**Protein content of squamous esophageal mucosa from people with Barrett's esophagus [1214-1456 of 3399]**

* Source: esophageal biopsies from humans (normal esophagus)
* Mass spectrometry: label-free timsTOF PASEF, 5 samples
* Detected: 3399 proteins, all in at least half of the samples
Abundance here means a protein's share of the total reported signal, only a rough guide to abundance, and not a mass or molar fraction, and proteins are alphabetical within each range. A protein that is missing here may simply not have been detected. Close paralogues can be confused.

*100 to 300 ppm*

| Gene | Name |
| --- | --- |
| ABHD14B | Putative protein-lysine deacylase ABHD14B |
| ARFGEF3 | Brefeldin A-inhibited guanine nucleotide-exchange protein 3 |
| ARMCX3 | Armadillo repeat-containing X-linked protein 3 |
| ATP5MF | ATP synthase F(0) complex subunit f, mitochondrial |
| CAPNS2 | Calpain small subunit 2 |
| CHGA | Chromogranin-A |
| COPA | Coatomer subunit alpha |
| COPS5 | COP9 signalosome complex subunit 5 |
| DAPL1 | Death-associated protein-like 1 |
| DLG1 | Disks large homolog 1 |
| DNM2 | Dynamin-2 |
| EFHD2 | EF-hand domain-containing protein D2 |
| EIF3K | Eukaryotic translation initiation factor 3 subunit K |
| EIF3L | Eukaryotic translation initiation factor 3 subunit L |
| FDXR | NADPH:adrenodoxin oxidoreductase, mitochondrial |
| FLOT2 | Flotillin-2 |
| GGCT | Gamma-glutamylcyclotransferase |
| GSS | Glutathione synthetase |
| IL18 | Interleukin-18 |
| IRGQ | Immunity-related GTPase family Q protein |
| LONP1 | Lon protease homolog, mitochondrial |
| LPP | Lipoma-preferred partner |
| LRRFIP2 | Leucine-rich repeat flightless-interacting protein 2 |
| NMES1 | Normal mucosa of esophagus-specific gene 1 protein |
| NUMA1 | Nuclear mitotic apparatus protein 1 |
| PFAS | Phosphoribosylformylglycinamidine synthase |
| PSMA3 | Proteasome subunit alpha type-3 |
| PSMC5 | 26S proteasome regulatory subunit 8 |
| PSMD7 | 26S proteasome non-ATPase regulatory subunit 7 |
| PSME3 | Proteasome activator complex subunit 3 |
| QARS1 | Glutamine--tRNA ligase |
| RAB25 | Ras-related protein Rab-25 |
| RAB27B | Ras-related protein Rab-27B |
| RAC1 | Ras-related C3 botulinum toxin substrate 1 |
| RBM39 | RNA-binding protein 39 |
| SCGN | Secretagogin |
| SF1 | Splicing factor 1 |
| SH3BGRL2 | SH3 domain-binding glutamic acid-rich-like protein 2 |
| SLC4A2 | Anion exchange protein 2 |
| SNRNP200 | U5 small nuclear ribonucleoprotein 200 kDa helicase |
| SNX5 | Sorting nexin-5 |
| STARD10 | START domain-containing protein 10 |
| TARDBP | TAR DNA-binding protein 43 |
| TMX1 | Thioredoxin-related transmembrane protein 1 |
| UBE2V2 | Ubiquitin-conjugating enzyme E2 variant 2 |
| VSIG1 | V-set and immunoglobulin domain-containing protein 1 |

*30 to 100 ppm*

| Gene | Name |
| --- | --- |
| ACO1 | Cytoplasmic aconitate hydratase |
| ACTR1A | Alpha-centractin |
| AFDN | Afadin |
| AHSG | Alpha-2-HS-glycoprotein |
| AK1 | Adenylate kinase isoenzyme 1 |
| ALOX15 | Polyunsaturated fatty acid lipoxygenase ALOX15 |
| ANPEP | Aminopeptidase N |
| AP1S1 | AP-1 complex subunit sigma-1A |
| APPL1 | DCC-interacting protein 13-alpha |
| ARL6IP5 | PRA1 family protein 3 |
| ASPN | Asporin |
| ATP13A1 | Endoplasmic reticulum transmembrane helix translocase |
| AZGP1 | Zinc-alpha-2-glycoprotein |
| BGN | Biglycan |
| BSG | Basigin |
| CALML3 | Calmodulin-like protein 3 |
| CAPZA2 | F-actin-capping protein subunit alpha-2 |
| CCDC124 | Coiled-coil domain-containing protein 124 |
| CCDC47 | PAT complex subunit CCDC47 |
| CHCHD3 | MICOS complex subunit MIC19 |
| CHP2 | Calcineurin B homologous protein 2 |
| CLNS1A | Methylosome subunit pICln |
| COL1A1 | Collagen alpha-1(I) chain |
| COMT | Catechol O-methyltransferase |
| COPS3 | COP9 signalosome complex subunit 3 |
| CSDE1 | Cold shock domain-containing protein E1 |
| CSK | Tyrosine-protein kinase CSK |
| CSRP1 | Cysteine and glycine-rich protein 1 |
| CYB5A | Cytochrome b5 |
| CYB5R1 | NADH-cytochrome b5 reductase 1 |
| DBN1 | Drebrin |
| DDRGK1 | DDRGK domain-containing protein 1 |
| DDX1 | ATP-dependent RNA helicase DDX1 |
| DDX24 | ATP-dependent RNA helicase DDX24 |
| DDX39B | Spliceosome RNA helicase DDX39B |
| DHRS1 | Dehydrogenase/reductase SDR family member 1 |
| DHX15 | ATP-dependent RNA helicase DHX15 |
| DNPH1 | 5-hydroxymethyl-dUMP N-hydrolase |
| DPP4 | Dipeptidyl peptidase 4 |
| DTYMK | Thymidylate kinase |
| EEF1E1 | Eukaryotic translation elongation factor 1 epsilon-1 |
| EHD1 | EH domain-containing protein 1 |
| EIF2A | Eukaryotic translation initiation factor 2A |
| ELOC | Elongin-C |
| EMC1 | ER membrane protein complex subunit 1 |
| EMD | Emerin |
| ENAH | Protein enabled homolog |
| EPHA2 | Ephrin type-A receptor 2 |
| EPS15 | Epidermal growth factor receptor substrate 15 |
| EPX | Eosinophil peroxidase |
| ERLIN2 | Erlin-2 |
| ETHE1 | Persulfide dioxygenase ETHE1, mitochondrial |
| FAHD1 | Oxaloacetate tautomerase FAHD1, mitochondrial |
| FLNC | Filamin-C |
| FYTTD1 | UAP56-interacting factor |
| GALE | UDP-glucose 4-epimerase |
| GC | Vitamin D-binding protein |
| GID8 | Glucose-induced degradation protein 8 homolog |
| GLIPR2 | Golgi-associated plant pathogenesis-related protein 1 |
| GM2A | Ganglioside GM2 activator |
| GMDS | GDP-mannose 4,6 dehydratase |
| GNAI2 | Guanine nucleotide-binding protein G(i) subunit alpha-2 |
| GOLGA3 | Golgin subfamily A member 3 |
| GPD1L | Glycerol-3-phosphate dehydrogenase 1-like protein |
| GPD2 | Glycerol-3-phosphate dehydrogenase, mitochondrial |
| GPX2 | Glutathione peroxidase 2 |
| GRB2 | Growth factor receptor-bound protein 2 |
| GRHPR | Glyoxylate reductase/hydroxypyruvate reductase |
| HCLS1 | Hematopoietic lineage cell-specific protein |
| HEBP1 | Heme-binding protein 1 |
| HEXB | Beta-hexosaminidase subunit beta |
| HGS | Hepatocyte growth factor-regulated tyrosine kinase substrate |
| HIBCH | 3-hydroxyisobutyryl-CoA hydrolase, mitochondrial |
| HNRNPH2 | Heterogeneous nuclear ribonucleoprotein H2 |
| HPGD | 15-hydroxyprostaglandin dehydrogenase [NAD(+)] |
| HRG | Histidine-rich glycoprotein |
| IDH2 | Isocitrate dehydrogenase [NADP], mitochondrial |
| IGFALS | Insulin-like growth factor-binding protein complex acid labile subunit |
| ILVBL | 2-hydroxyacyl-CoA lyase 2 |
| ISOC1 | Isochorismatase domain-containing protein 1 |
| JPT2 | Jupiter microtubule associated homolog 2 |
| KGD4 | Alpha-ketoglutarate dehydrogenase component 4 |
| KIF13B | Kinesin-like protein KIF13B |
| KIF5B | Kinesin-1 heavy chain |
| KRT2 | Keratin, type II cytoskeletal 2 epidermal |
| KRT7 | Keratin, type II cytoskeletal 7 |
| LAMB1 | Laminin subunit beta-1 |
| LRPPRC | Leucine-rich PPR motif-containing protein, mitochondrial |
| LRRC59 | Leucine-rich repeat-containing protein 59 |
| LSM8 | U6 snRNA-associated Sm-like protein LSm8 |
| LYPLA1 | Acyl-protein thioesterase 1 |
| MAB21L4 | Protein mab-21-like 4 |
| MACF1 | Microtubule-actin cross-linking factor 1, isoforms 1/2/3/4/5 |
| MAN2A1 | Alpha-mannosidase 2 |
| MAPK13 | Mitogen-activated protein kinase 13 |
| MAVS | Mitochondrial antiviral-signaling protein |
| MCAM | Cell surface glycoprotein MUC18 |
| MISP | Mitotic interactor and substrate of PLK1 |
| MUC2 | Mucin-2 |
| MYBBP1A | Myb-binding protein 1A |
| MYLK | Myosin light chain kinase, smooth muscle |
| NANS | N-acetylneuraminate-9-phosphate synthase |
| NAPRT | Nicotinate phosphoribosyltransferase |
| NDUFA7 | NADH dehydrogenase [ubiquinone] 1 alpha subcomplex subunit 7 |
| NDUFS6 | NADH dehydrogenase [ubiquinone] iron-sulfur protein 6, mitochondrial |
| NECAP2 | Adaptin ear-binding coat-associated protein 2 |
| NECTIN1 | Nectin-1 |
| NHERF2 | Na(+)/H(+) exchange regulatory cofactor NHE-RF2 |
| NIPSNAP2 | Protein NipSnap homolog 2 |
| NME2 | Nucleoside diphosphate kinase B |
| NOP56 | Nucleolar protein 56 |
| NOP58 | Nucleolar protein 58 |
| NUDC | Nuclear migration protein nudC |
| NUP205 | Nuclear pore complex protein Nup205 |
| OGN | Mimecan |
| OPLAH | 5-oxoprolinase |
| OXCT1 | Succinyl-CoA:3-ketoacid coenzyme A transferase 1, mitochondrial |
| PALM2AKAP2 | PALM2-AKAP2 fusion protein |
| PARP1 | Poly [ADP-ribose] polymerase 1 |
| PCNP | PEST proteolytic signal-containing nuclear protein |
| PDHA1 | Pyruvate dehydrogenase E1 component subunit alpha, somatic form, mitochondrial |
| PEF1 | Peflin |
| PFKL | ATP-dependent 6-phosphofructokinase, liver type |
| PLIN4 | Perilipin-4 |
| PLXNB2 | Plexin-B2 |
| PNN | Pinin |
| PPP1R12A | Protein phosphatase 1 regulatory subunit 12A |
| PPP1R12B | Protein phosphatase 1 regulatory subunit 12B |
| PPP3CA | Protein phosphatase 3 catalytic subunit alpha |
| PPP5C | Serine/threonine-protein phosphatase 5 |
| PRPF40A | Pre-mRNA-processing factor 40 homolog A |
| PRPF8 | Pre-mRNA-processing-splicing factor 8 |
| PSMA4 | Proteasome subunit alpha type-4 |
| PSMB2 | Proteasome subunit beta type-2 |
| PSMD14 | 26S proteasome non-ATPase regulatory subunit 14 |
| PSMD6 | 26S proteasome non-ATPase regulatory subunit 6 |
| PSPC1 | Paraspeckle component 1 |
| PYGB | Glycogen phosphorylase, brain form |
| PYGL | Glycogen phosphorylase, liver form |
| RAB18 | Ras-related protein Rab-18 |
| RABGGTA | Geranylgeranyl transferase type-2 subunit alpha |
| RBBP4 | Histone-binding protein RBBP4 |
| RBM8A | RNA-binding protein 8A |
| RDX | Radixin |
| REG4 | Regenerating islet-derived protein 4 |
| RPAP3 | RNA polymerase II-associated protein 3 |
| RPL15 | Large ribosomal subunit protein eL15 |
| SAMM50 | Sorting and assembly machinery component 50 homolog |
| SAR1B | Small COPII coat GTPase SAR1B |
| SARS1 | Serine--tRNA ligase, cytoplasmic |
| SCAMP3 | Secretory carrier-associated membrane protein 3 |
| SCYL1 | N-terminal kinase-like protein |
| SDCBP2 | Syntenin-2 |
| SEPTIN10 | Septin-10 |
| SEPTIN9 | Septin-9 |
| SERPINH1 | Serpin H1 |
| SF3B1 | Splicing factor 3B subunit 1 |
| SLC16A1 | Monocarboxylate transporter 1 |
| SLC25A13 | Electrogenic aspartate/glutamate antiporter SLC25A13, mitochondrial |
| SLC27A4 | Long-chain fatty acid transport protein 4 |
| SLTM | SAFB-like transcription modulator |
| SMC2 | Structural maintenance of chromosomes protein 2 |
| SNRPA | U1 small nuclear ribonucleoprotein A |
| SNX1 | Sorting nexin-1 |
| SNX12 | Sorting nexin-12 |
| SNX27 | Sorting nexin-27 |
| SNX9 | Sorting nexin-9 |
| SPR | Sepiapterin reductase |
| SRSF5 | Serine/arginine-rich splicing factor 5 |
| SRSF6 | Serine/arginine-rich splicing factor 6 |
| SUCLG1 | Succinate--CoA ligase [ADP/GDP-forming] subunit alpha, mitochondrial |
| SULT1A3 | Sulfotransferase 1A3 |
| SULT1B1 | Sulfotransferase 1B1 |
| SYNE1 | Nesprin-1 |
| SYTL1 | Synaptotagmin-like protein 1 |
| TCOF1 | Treacle protein |
| THRAP3 | Thyroid hormone receptor-associated protein 3 |
| TIAM1 | Rho guanine nucleotide exchange factor TIAM1 |
| TKFC | Triokinase/FMN cyclase |
| TMEM43 | Transmembrane protein 43 |
| TMPO | Lamina-associated polypeptide 2, isoforms beta/gamma |
| TPP1 | Tripeptidyl-peptidase 1 |
| TRIM26 | Tripartite motif-containing protein 26 |
| U2AF2 | Splicing factor U2AF 65 kDa subunit |
| UBQLN2 | Ubiquilin-2 |
| UBXN1 | UBX domain-containing protein 1 |
| UFC1 | Ubiquitin-fold modifier-conjugating enzyme 1 |
| USP14 | Ubiquitin carboxyl-terminal hydrolase 14 |
| VCAN | Versican core protein |
| VILL | Villin-like protein |
| VPS26A | Vacuolar protein sorting-associated protein 26A |
| VPS26B | Vacuolar protein sorting-associated protein 26B |
| VPS35 | Vacuolar protein sorting-associated protein 35 |
| VWA8 | von Willebrand factor A domain-containing protein 8 |
| WARS1 | Tryptophan--tRNA ligase, cytoplasmic |
| ZC3H14 | Zinc finger CCCH domain-containing protein 14 |
| ZPR1 | Zinc finger protein ZPR1 |